ATP6V1H V-type proton ATPase subunit H in Felis catus

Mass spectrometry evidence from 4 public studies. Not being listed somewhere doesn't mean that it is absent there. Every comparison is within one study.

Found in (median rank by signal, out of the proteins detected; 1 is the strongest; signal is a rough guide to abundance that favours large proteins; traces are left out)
* brain  #270 of 1300 (1 study)
* renal cortex  #410 of 2600 (1 study)
* renal medulla  #620 of 2400 (1 study)
* blood serum  #750 of 1600 (1 study)
* oocytes  #1600 of 3200 (1 study)